BT_2079 – Peptidyl-prolyl cis-trans isomerase (EC 5.2.1.8) in Bacteroides thetaiotaomicron

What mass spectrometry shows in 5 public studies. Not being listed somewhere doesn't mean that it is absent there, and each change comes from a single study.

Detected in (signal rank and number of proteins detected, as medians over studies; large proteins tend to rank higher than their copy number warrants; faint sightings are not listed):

- cultured cells (Bacteroides thetaiotaomicron with Agathobacter rectalis) [no. 160 of 2000 (1 study)]
- cultured cells [no. 240 of 1900 (4 studies, 180 to 500)]

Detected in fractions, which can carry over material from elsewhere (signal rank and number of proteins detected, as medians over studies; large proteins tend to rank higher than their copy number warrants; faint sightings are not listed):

- cultured cells, membranes [no. 770 of 3200 (1 study)]

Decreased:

- Bacteroides thetaiotaomicron VPI-5482 cultures in minimal medium | egg-white protein vs glucose as sole carbon source | 1.7× (n=3)
- Bacteroides thetaiotaomicron VPI-5482 cultures in minimal medium | mucin vs glucose as sole carbon source | 1.9× (n=3)
- Bacteroides thetaiotaomicron VPI-5482 cultures in minimal medium | soy protein vs glucose as sole carbon source | 1.7× (n=3)